Title: Trypanosoma cruzi C4B63_59g114 Uncharacterized protein [A0A2V2UZE9]

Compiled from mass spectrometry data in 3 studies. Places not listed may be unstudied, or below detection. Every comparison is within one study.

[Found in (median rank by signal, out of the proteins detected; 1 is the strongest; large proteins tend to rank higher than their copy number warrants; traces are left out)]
  cultured cells (Trypanosoma cruzi with Rattus norvegicus) | #250 of 3100 (1 study)
  cultured cells | #350 of 3200 (1 study)
  trypomastigotes | #320 of 2300 (1 study)

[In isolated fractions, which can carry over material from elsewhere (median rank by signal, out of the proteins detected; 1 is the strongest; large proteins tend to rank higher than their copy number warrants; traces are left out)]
  cultured cells, soluble fraction | #210 of 2000 (1 study)

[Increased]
  amastigotes vs epimastigotes — Trypanosoma cruzi Sylvio X10 amastigotes purified from infected H9-C2 cardiomyocyte cultures vs Trypanosoma cruzi Sylvio X10 epimastigotes from axenic culture — 1.3-fold (n=4)

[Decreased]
  cell-derived trypomastigotes vs epimastigotes — Trypanosoma cruzi Sylvio X10 cell culture-derived trypomastigotes from infected H9-C2 cardiomyocyte cultures vs Trypanosoma cruzi Sylvio X10 epimastigotes from axenic culture — 1.5-fold (n=4)